== CYTOSOL_AP domain-containing protein (NPEPL1) in Gallus gallus ==

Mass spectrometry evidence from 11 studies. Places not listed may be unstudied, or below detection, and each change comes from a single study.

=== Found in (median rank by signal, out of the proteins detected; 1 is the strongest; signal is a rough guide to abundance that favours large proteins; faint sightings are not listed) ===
- bursa of Fabricius (Gallus gallus with Reticuloendotheliosis virus)  #410 of 5600 (1 study)
- DT40 cells  #460 of 5100 (2 studies, 410 to 500)
- breast muscle  #280 of 1300 (1 study)
- brain  #950 of 6300 (1 study)
- liver  #1000 of 5300 (1 study)
- embryonic fibroblasts  #670 of 2300 (1 study)
- chondrogenic micromass culture  #1400 of 5900 (1 study)
- midbrain  #1800 of 5800 (1 study)

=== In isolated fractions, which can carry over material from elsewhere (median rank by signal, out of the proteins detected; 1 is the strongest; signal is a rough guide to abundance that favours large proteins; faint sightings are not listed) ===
- pectoralis major muscle, sarcoplasmic reticulum  #410 of 1700 (1 study)
- DT40 cells, chromatin  #1200 of 5700 (1 study)

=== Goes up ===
- chondrogenic micromass cultures from chicken embryonic limb bud chondroprogenitor cells | day 15 vs day 1 of chondrogenic culture | 2.6× (n=3)
- chondrogenic micromass cultures from chicken embryonic limb bud chondroprogenitor cells | day 6 vs day 1 of chondrogenic culture | 2.4× (n=3)

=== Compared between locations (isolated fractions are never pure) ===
- Gallus gallus embryo cells | migrasomes (collagen) vs cell body | 1.6× lower (n=3)
- Gallus gallus embryo cells | migrasomes (trypsin) vs cell body | 1.8× lower (n=2)